Homo sapiens ATG9B (Autophagy-related protein 9B) [Q674R7]

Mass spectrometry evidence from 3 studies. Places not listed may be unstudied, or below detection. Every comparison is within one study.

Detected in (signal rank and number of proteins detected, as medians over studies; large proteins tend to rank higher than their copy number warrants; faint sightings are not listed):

- hair shaft — #250 of 440 (1 study)
- organotypic epidermis — #2300 of 6700 (1 study)

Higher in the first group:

- day 18 vs day 0 of neuronal induction, 2D culture — human ReNcell neural stem cells differentiated into neurons — 3.4x (n=2)